ARPC1A Actin related protein 2/3 complex subunit 1A in Equus caballus [A0A9L0S565]

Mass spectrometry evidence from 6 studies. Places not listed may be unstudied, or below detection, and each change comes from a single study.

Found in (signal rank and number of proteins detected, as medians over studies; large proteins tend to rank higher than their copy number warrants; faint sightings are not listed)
left ventricle	no. 1000 of 3600 (2 studies, 940 to 1100)
right atrium	no. 1100 of 3900 (2 studies, 1000 to 1200)
right ventricle	no. 1200 of 4600 (1 study)
left atrium	no. 1100 of 3100 (3 studies, 850 to 1300)
articular cartilage	no. 1200 of 3000 (1 study)
common digital extensor tendon	no. 1400 of 3800 (1 study)
deep digital flexor tendon	no. 1400 of 3900 (1 study)
superficial digital flexor tendon	no. 1600 of 4600 (1 study)
myofibroblasts	no. 1500 of 3200 (1 study)